Translocon-associated protein subunit delta (SSR4) in Equus caballus

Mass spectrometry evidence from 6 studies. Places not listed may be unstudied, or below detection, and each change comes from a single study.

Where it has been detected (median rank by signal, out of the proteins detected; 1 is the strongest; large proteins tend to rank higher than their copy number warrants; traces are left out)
* superficial digital flexor tendon; no. 850 of 4600 (1 study)
* common digital extensor tendon; no. 850 of 3800 (1 study)
* deep digital flexor tendon; no. 880 of 3900 (1 study)
* articular cartilage; no. 820 of 3000 (1 study)
* endometrium; no. 1000 of 2000 (1 study)
* left atrium; no. 1800 of 3500 (2 studies, 1300 to 2400)
* myofibroblasts; no. 1700 of 3200 (1 study)
* left ventricle; no. 2100 of 4500 (1 study)
* right atrium; no. 2300 of 4800 (1 study)
* right ventricle; no. 2500 of 4600 (1 study)